Plek (Pleckstrin), Mus musculus

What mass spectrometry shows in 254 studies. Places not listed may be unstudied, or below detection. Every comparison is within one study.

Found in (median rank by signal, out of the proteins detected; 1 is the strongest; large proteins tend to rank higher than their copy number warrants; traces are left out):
cultured microglia | no. 260 of 7000 (1 study)
N9 microglia | no. 260 of 6300 (1 study)
peritoneal macrophages | no. 280 of 6800 (1 study)
alveolar macrophages | no. 230 of 4000 (1 study)
peritoneal mast cells | no. 270 of 4700 (1 study)
microglia | no. 300 of 5600 (10 studies, middle half 260 to 450)
BV-2 cells | no. 330 of 6000 (5 studies, 140 to 480)
peritoneal exudate cells | no. 310 of 4700 (1 study)
spinal cord macrophages | no. 420 of 8400 (1 study)
bone marrow | no. 440 of 7600 (2 studies, 300 to 580)
Hoxb8-derived macrophages | no. 380 of 5100 (2 studies, 320 to 430)
blood myeloid cells | no. 440 of 6000 (1 study)
natural killer cells | no. 460 of 4600 (2 studies, 430 to 500)
blood basophils | no. 420 of 3700 (1 study)
IMG microglial cells | no. 620 of 7700 (2 studies, 580 to 650)
lung neutrophils | no. 460 of 4000 (2 studies, 210 to 700)
immortalized bone marrow-derived macrophages | no. 500 of 4400 (5 studies, 470 to 770)
hematopoietic progenitor cells | no. 640 of 6600 (1 study)
macrophages | no. 600 of 5500 (2 studies, 300 to 910)
Hoxb8-derived neutrophils | no. 560 of 3900 (1 study)
marginal zone B cells | no. 640 of 4900 (1 study)
splenic marginal zone B cells | no. 640 of 4900 (1 study)
bone marrow-derived macrophages (Mus musculus with Mycobacterium avium) | no. 430 of 2100 (1 study)
bone marrow-derived dendritic cells | no. 510 of 2900 (2 studies, 320 to 710)
B cells | no. 770 of 6000 (3 studies, 300 to 1200)
spleen | no. 780 of 6100 (13 studies, middle half 690 to 1100)
Hoxb8-FL cells | no. 530 of 2600 (1 study)
MutuDC cells | no. 840 of 6400 (1 study)
Ba/F3 cells | no. 760 of 4900 (3 studies, 750 to 1600)
lung tumor | no. 820 of 5500 (1 study)
bone marrow-derived macrophages | no. 660 of 3600 (13 studies, middle half 360 to 800)
bone marrow-derived dendritic cells (Mus musculus with Murine coronavirus) | no. 560 of 2600 (1 study)
splenic red pulp macrophages | no. 920 of 6400 (1 study)
RAW264.7 cells | no. 880 of 4900 (5 studies, 650 to 1100)
dorsal root ganglion macrophages | no. 550 of 1900 (1 study)
RAW264.7 cells (Mus musculus with Streptococcus suis) | no. 680 of 2800 (1 study)
spleen B cells | no. 1000 of 5900 (2 studies, 940 to 1100)
blood plasma | no. 410 of 960 (3 studies, 330 to 680)
preosteoclasts | no. 1000 of 5600 (1 study)
liver-recruited macrophages | no. 930 of 4600 (1 study)
cortical GFP-negative cells | no. 970 of 4700 (1 study)
activated B cells | no. 1300 of 7800 (2 studies, 680 to 1800)
mast cells | no. 1200 of 6600 (1 study)
Th17 cells | no. 1000 of 4600 (2 studies, 790 to 1200)
J774A.1 cells | no. 1300 of 5900 (1 study)
bone marrow inflammatory monocytes | no. 1400 of 6700 (1 study)
blood serum | no. 480 of 790 (2 studies, 240 to 720)
monocytic MDSCs | no. 750 of 1900 (1 study)
blood progenitor cells | no. 1600 of 8300 (1 study)
LSK hematopoietic stem and progenitor cells | no. 730 of 1500 (1 study)
immortalized macrophages | no. 1100 of 3400 (2 studies, 920 to 1300)
synovial fluid | no. 840 of 2000 (1 study)
Hoxb8 progenitor cells | no. 1300 of 4800 (1 study)
bone marrow neutrophils | no. 1300 of 4000 (3 studies, 730 to 1900)
lung | no. 1500 of 5800 (17 studies, middle half 1000 to 2400)
forearm bone | no. 1600 of 6400 (1 study)
lineage-negative bone marrow cells | no. 1400 of 4000 (1 study)
left ventricle | no. 1600 of 4900 (3 studies, 1300 to 3600)
right ventricle | no. 1400 of 3600 (2 studies, 960 to 1800)
preMegE bone marrow progenitors | no. 1500 of 4200 (1 study)
left atrium | no. 1800 of 5500 (1 study)
bone marrow monocytes | no. 1600 of 4100 (1 study)
pelvis | no. 2000 of 6100 (1 study)
calvaria | no. 1800 of 4600 (1 study)
femur | no. 2100 of 6200 (1 study)
lymph node T cells | no. 2300 of 7000 (1 study)
right atrium | no. 2000 of 5500 (2 studies, 1100 to 3000)
heart | no. 1800 of 4100 (10 studies, middle half 1300 to 3100)
aortic arch | no. 1100 of 1700 (1 study)
CD8+ T cells | no. 2200 of 6100 (12 studies, middle half 1400 to 2800)
AML cells | no. 2200 of 5600 (1 study)
epididymal white adipose tissue | no. 2300 of 6200 (3 studies, 1900 to 4400)
colon (Mus musculus with Citrobacter rodentium) | no. 2000 of 4700 (1 study)
tendon | no. 1400 of 2300 (1 study)
BMA3.1A7 cells | no. 2200 of 5500 (1 study)
muscle | no. 1800 of 3500 (1 study)
visceral adipose tissue | no. 3100 of 8700 (1 study)
heart left ventricle | no. 2400 of 5000 (3 studies, 2200 to 2800)
activated splenocytes | no. 2400 of 5000 (1 study)
thoracic aorta | no. 3100 of 7900 (1 study)
aorta | no. 2200 of 4000 (2 studies, 2100 to 2300)
gonadal white adipocytes | no. 3000 of 7600 (1 study)
subcutaneous white adipose tissue | no. 2800 of 6100 (3 studies, 2500 to 3600)
CD4+ T cells | no. 3100 of 7100 (7 studies, 310 to 5200)
hippocampus | no. 3100 of 6700 (5 studies, 2400 to 5600)
activated CD4+ T cells | no. 2700 of 4800 (1 study)
gonadal adipose tissue | no. 3100 of 6400 (1 study)
oocytes | no. 2400 of 3800 (2 studies, 2300 to 2500)
cortex | no. 3200 of 6700 (1 study)
neuroblastoma tumor | no. 3700 of 8200 (2 studies, 1800 to 5600)
full-grown oocytes | no. 2700 of 4200 (1 study)
glomerulus | no. 3300 of 6300 (1 study)
tenocytes | no. 3300 of 6200 (1 study)
T cells | no. 3500 of 6800 (2 studies, 2600 to 4300)
thymus | no. 3700 of 7900 (2 studies, 3300 to 4200)
T-cell blasts | no. 2800 of 4100 (1 study)
liver | no. 3400 of 6300 (18 studies, middle half 2800 to 4400)
cytotoxic T cells | no. 3500 of 6600 (5 studies, 2900 to 4300)
brown adipose tissue | no. 3900 of 7900 (1 study)
pancreatic islets | no. 3300 of 5500 (2 studies, 1700 to 5000)
subcutaneous adipose tissue | no. 4200 of 8700 (1 study)
intestine | no. 3400 of 5300 (2 studies, 1500 to 5400)
colon | no. 4300 of 8200 (2 studies, 3800 to 4700)
kidney | no. 3800 of 6300 (4 studies, 2700 to 6300)
small intestine | no. 4000 of 6900 (1 study)
forebrain | no. 4300 of 7600 (1 study)
diaphragm | no. 4000 of 6100 (1 study)
thalamus | no. 5100 of 8800 (1 study)
pancreas | no. 4900 of 7900 (1 study)
large intestine | no. 5100 of 7300 (1 study)
brain | no. 6300 of 9400 (3 studies, 4100 to 6500)
glomeruli | no. 6500 of 9700 (1 study)

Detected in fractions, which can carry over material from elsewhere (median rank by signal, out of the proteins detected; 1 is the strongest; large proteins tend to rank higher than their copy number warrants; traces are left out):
blood plasma, extracellular vesicles | no. 98 of 1100 (2 studies, 61 to 140)
blood serum, depleted of abundant proteins | no. 130 of 1700 (2 studies, 68 to 180)
bone marrow, cytoplasm | no. 330 of 7300 (1 study)
blood serum, extracellular vesicles (Mus musculus with Leishmania infantum) | no. 79 of 280 (1 study)
MH-S cells, extracellular vesicles | no. 360 of 4300 (1 study)
bone marrow neutrophils, neutrophil extracellular traps | no. 390 of 4600 (1 study)
lung, nuclear extract | no. 630 of 7400 (1 study)
bone marrow neutrophils, neutrophil extracellular traps (Mus musculus with SFTS virus) | no. 520 of 4200 (1 study)
bone marrow-derived macrophages, extracellular vesicles | no. 240 of 830 (1 study)
cytotoxic T cells, extracellular vesicles | no. 360 of 1500 (1 study)
brain microvessels, microvascular fragments | no. 1000 of 9100 (1 study)
bone marrow, membranes | no. 980 of 8500 (1 study)
heart, mitochondria | no. 560 of 2000 (1 study)
brain endothelial cells, extracellular vesicles | no. 940 of 4900 (1 study)

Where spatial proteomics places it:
cytosol | RAW264.7 cells

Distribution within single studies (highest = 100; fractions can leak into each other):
lung 100, spleen 18, thymus 2, kidney 1
bone marrow 100, spleen 94, lung 33, heart 12, down to stomach 2
fractions of 4T1 cells: small extracellular vesicles 100, large extracellular vesicles 8, 2800 g pellet 2

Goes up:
high-fat diet vs regular chow diet, 6 months — aorta of Ldlr-deficient mice — 6x (n=4)
anti-IgM (40 h) vs naive — B cells purified from lymph nodes of adult C57BL/6 mice — 1.9x (n=3)
anti-IgM + anti-CD40 (40 h) vs naive — B cells purified from lymph nodes of adult C57BL/6 mice — 1.8x (n=3)
quizartinib (24 h) vs untreated — mouse Ba/F3 cells expressing FLT3-ITD with the insertion in the juxtamembrane domain — 2x (n=4)
Compound 27 Elovl1 inhibitor (5 days) vs vehicle — cytoplasmic fraction of bone marrow cells from INR leukemic mice co-cultured with bone marrow endothelial cells — 2.2x (n=3)
M1 polarisation vs M0, wild-type macrophages — conditioned medium (secretome) of cultured wild-type mouse bone marrow-derived macrophages — 2x (n=4)
LPS (10 ng/ml, 24 h) vs untreated — bone marrow-derived macrophages differentiated in vitro with M-CSF from C57BL/6J mice — 1.8x (n=4)
LPS (48 h) vs unchallenged, wild type mice — bronchoalveolar lavage fluid of mice — 3.2x
LPS (48 h) vs unchallenged, mannose receptor knockout mice — bronchoalveolar lavage fluid of mice — 3.1x
high-fat diet vs normal chow diet — interscapular brown adipose tissue of mice — 1.5x (n=4)
CD3/CD28 activation for 24 h vs non-stimulated, empty vector — primary CD4+ T cells from mice transduced with an empty vector — 3.9x (n=4)
CD3/CD28 activation for 48 h vs non-stimulated, empty vector — primary CD4+ T cells from mice transduced with an empty vector — 6.3x (n=4)
CD3/CD28 stimulation for 48 h vs not stimulated, Foxk1 knockout — CD8+ T cells from wild-type mice — 5.3x (n=4)
DSS colitis day 10 vs healthy — decellularized extracellular matrix of colon from mice — 2.2x (n=5)
Usp30 knockout vs wild type, IL-2 maintained — in vitro activated cytotoxic T lymphocytes from mouse, maintained in IL-2 — 1.6x (n=4)
Usp30 knockout vs wild type, both restimulated with anti-CD3 for 4.5 h plus cycloheximide — in vitro activated cytotoxic T lymphocytes from mouse, maintained in IL-2 — 1.7x (n=4)
4.5 h anti-CD3 restimulation vs IL-2 only, wild type — in vitro activated cytotoxic T lymphocytes from mouse, maintained in IL-2 — 2.2x (n=4)
4.5 h anti-CD3 restimulation vs IL-2 only, Usp30 knockout — in vitro activated cytotoxic T lymphocytes from mouse, maintained in IL-2 — 1.7x (n=4)
TCR restimulation (4 h) vs unstimulated — cytotoxic CD8+ T cells (CTL) generated in culture from P14 TCR-transgenic mouse lymphocytes — 5.3x (n=3)
anti-CD3 restimulation (4.5 h) vs IL-2 maintained unstimulated, both untreated — mouse cytotoxic T lymphocytes (CD8+ effector T cells) expanded in culture — 2.2x (n=4)
CYLD-deficient vs wild-type, day 3 of reprogramming — mouse embryonic fibroblasts and early iPSC colonies during reprogramming with Yamanaka factors — quantified only in KO day 3 (n=3)
CYLD-deficient vs wild-type, day 4 of reprogramming — mouse embryonic fibroblasts and early iPSC colonies during reprogramming with Yamanaka factors — 4.2x (n=3)
8 weeks high-fat diet vs 8 weeks regular chow — epididymal visceral white adipose tissue of mice — 3.5x (n=5)
4 weeks high-fat diet then 4 weeks chow vs 8 weeks regular chow — epididymal visceral white adipose tissue of mice — 3.2x (n=5)
Tg-SwDI vs wild type, both placebo treated — hippocampus of female mice — 1.7x (n=4)
day 4 neutrophils vs day 0 progenitors, control cells — neutrophils differentiated from mouse Hoxb8 cells for 4 days vs mouse Hoxb8 cell-derived progenitors, before differentiation — 3.1x (n=3)
LPS (24 h) vs untreated, in wild type cells — immortalized adult-derived mouse microglial (IMG) cells — 1.5x (n=3)
interleukin-4 (24 h) vs untreated, in Kdm5b knockout cells — immortalized adult-derived mouse microglial (IMG) cells — 1.5x (n=3)
LPS (24 h) vs untreated, in Kdm5b knockout cells — immortalized adult-derived mouse microglial (IMG) cells — 1.7x (n=3)
Pam3CSK4 (100 ng/mL, 6 h) vs untreated — immortalized bone-marrow-derived macrophages from mice — 2.2x (n=3)
extracellular Kdo2-lipid A (1 ng/mL, 24 h) vs untreated — immortalized bone-marrow-derived macrophages from mice — 2.1x (n=3)
transfected Kdo2-lipid A (1 ng/mL, 24 h) vs untreated — immortalized bone-marrow-derived macrophages from mice — 1.6x (n=3)
Pam3CSK4 priming then transfected Kdo2-lipid A vs untreated — immortalized bone-marrow-derived macrophages from mice — 2.2x (n=3)
Pam3CSK4 priming then transfected lipid IVa vs untreated — immortalized bone-marrow-derived macrophages from mice — 1.7x (n=3)
liver-specific Uox knockout vs control — kidney of mice with hepatocyte-specific Uox deletion and control mice — 2.2x (n=6)
AML1-ETO-driven vs MLL-AF9-driven leukemia — leukemia stem cell-enriched GFP+Kit+ bone marrow cells from mice transplanted with LSK cells transduced with an oncogene — 13x (n=4)
CDAHFD vs regular chow — liver of mice — 1.8x (n=6)
CCl4 vs olive oil control — liver of male C57BL/6 mice — 2x (n=3)
advanced NASH (fibrotic) vs normal — liver of mice — 2.1x (n=8)
hepatocyte-specific Atg7 knockout vs control — cytoplasmic fraction of livers from 3-month-old C57BL/6 mice — 4.2x
C26 tumour-bearing cachexia vs PBS control, both vehicle-treated — liver of adult male CD2F1 mice — 2.6x (n=4)
Nedd4-2 conditional knockout vs control, both on vehicle food — lungs of adult mice with doxycycline-inducible Nedd4-2 deletion in lung epithelial cells and littermate controls — 1.6x (n=8)
Neisseria OMVs (50 µg/mL, 24 h) vs PBS — mouse macrophages in culture — 2.2x (n=3)
LPS (100 ng/ml, 24 h) vs untrained — macrophages differentiated in culture from mouse Hoxb8 progenitors with M-CSF — 1.5x (n=4)
CpG vs mock — MutuDC dendritic cell line from mouse — 1.9x (n=3)
rd10 (vehicle-treated) vs normal C57BL/6J — neural retina of mice at postnatal day 18 — quantified only in rd10 vehicle (n=4)
cerulein-induced acute pancreatitis vs sham — pancreas of mice — 3.1x (n=6)
IFN-γ and LPS (24 h) vs untreated — mouse RAW264.7 macrophage cell line — 3x (n=3, technical repeats)
IFN-γ activation vs resting — phagosomes isolated from RAW264.7 mouse macrophages — 3.1x (n=3)
LPS vs untreated, in ROSA control knockout cells — RAW264.7-Dox-Cas9 mouse macrophage cells with Cas9 induced by doxycycline — 2x (n=3)
LPS (24 h) vs untreated — mouse RAW 264.7 macrophage cells — 2.9x (n=3)
Pkp2 conditional knockout vs control — right ventricle of mice — 1.6x (n=5)
spared nerve injury vs sham surgery, 7 days after — sciatic nerve of 4-week-old female mice — 1.9x (n=6)
spared nerve injury vs sham surgery, 14 days after — sciatic nerve of 4-week-old male mice — 1.7x (n=6)
imiquimod with vehicle gel vs vehicle gel only — back skin of adult mice — 2.4x (n=6)
4 weeks vs 1 week of age — spleen of C57BL/6J mice — 2.3x (n=10)
activated (CD11a-positive) vs control (CD11a-negative) CD4+ T cells, in P2rx7 knockout mice — flow-sorted splenic CD4+ T cells from Plasmodium chabaudi-infected mice at day 6 of infection — quantified only in P2rx7-/- activated (n=3)

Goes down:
TLR9 ligand added vs none, in wild-type B cells stimulated with anti-IgM and anti-CD40 — splenic CD23+ B cells from mice, purified and stimulated in vitro — 1.7x (n=4)
TLR9 ligand added vs none, in Rock1 knockout B cells stimulated with anti-IgM and anti-CD40 — splenic CD23+ B cells from mice, purified and stimulated in vitro — 1.7x (n=4)
anti-CD40 + IL-4 (40 h) vs naive — B cells purified from lymph nodes of adult C57BL/6 mice — 2x (n=3)
chronic inflammation vs control, in CD11b-low precursors — Ly6C-high CD11b-low monocytes (homeostatic osteoclast precursors) sorted from bone marrow of mice — 2.2x (n=4)
PD184352 (2 uM) vs no inhibitor, both GP33-stimulated for 24 h — CD8 T cells sorted from lymph nodes of P14 TCR-transgenic mice after in vitro peptide stimulation — 3.2x (n=3)
SGC-0946 vs DMSO — mouse CD8 T cells activated and expanded in culture for 8 days — 1.5x (n=4)
cycloheximide vs none, during 4.5 h anti-CD3 restimulation, wild type — in vitro activated cytotoxic T lymphocytes from mouse, maintained in IL-2 — 2.3x (n=4)
cycloheximide vs none, during 4.5 h anti-CD3 restimulation, Usp30 knockout — in vitro activated cytotoxic T lymphocytes from mouse, maintained in IL-2 — 1.6x (n=4)
doxycycline (4.5 h) vs untreated, both restimulated with anti-CD3 — mouse cytotoxic T lymphocytes (CD8+ effector T cells) expanded in culture — 1.7x (n=4)
day 3 vs day 0 of reprogramming, CYLD-deficient — mouse embryonic fibroblasts and early iPSC colonies during reprogramming with Yamanaka factors — 2.4x (n=3)
extracellular lipid IVa vs extracellular Kdo2-lipid A (1 ng/mL, 24 h) — immortalized bone-marrow-derived macrophages from mice — 2.1x (n=3)
Slc6a6 (TauT) knockout vs wild type — Lin-negative leukemia stem cells sorted from spleens of leukemic mice — 7.3x (n=5)
NPLC0393 vs no NPLC0393, both with CCl4 — liver of male C57BL/6 mice — 1.5x (n=3)
hepatocyte Tsc1 knockout vs wild type — livers of adult female mice after 24 h fasting — 1.3x (n=4)
DMXAA (4 h) vs DMSO — serum-free conditioned medium of mouse RAW264.7 macrophage cells — 2.3x (n=3)
cold (5 °C) vs thermoneutral (30 °C), 3 weeks — subcutaneous white adipose tissue of male C57BL/6J mice — 1.6x (n=5)

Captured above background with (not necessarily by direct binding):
LysoTag lysosome IP vs mock IP, wild-type VPS35 — anti-HA pull-downs from immortalized mouse embryonic fibroblasts — quantified only in WT lysosome IP (n=6)
LysoTag lysosome IP vs mock IP — anti-HA pull-downs from homozygous VPS35 D620N knock-in mouse embryonic fibroblasts — quantified only in DMSO lysosome IP (n=6)

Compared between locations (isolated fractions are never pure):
CD11b-high vs CD11b-low precursors, both from control mice — Mus musculus bone marrow monocytes — 1.8x higher (n=4)
GFP-positive interneurons vs GFP-negative cells, both sham — Mus musculus — quantified only in GFP- sham (n=6)
lung vs kidney — Mus musculus — 540x higher (n=3)
lung vs liver, ZT7 — Mus musculus nuclear extract — 32x higher (n=3)
lung vs liver, ZT10 — Mus musculus nuclear extract — 38x higher (n=3)
preCFU-E vs preMegE, both wild type — Mus musculus — 6.8x lower (n=3)
TIS vs parental cell lysate — Mus musculus T-cell blasts — 2.1x higher (n=3)
CD8+ vs CD4+ T-cell blast lysate — Mus musculus T-cell blasts — 5.8x higher (n=3)
thymus vs spleen — Mus musculus — 11x lower (n=3)

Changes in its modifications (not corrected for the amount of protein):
S117 phosphorylation (Q9JHK5): TrkC D240A;D242A knock-in vs wild type — cortex of 4-6 week-old mice — 1.4x lower (n=4)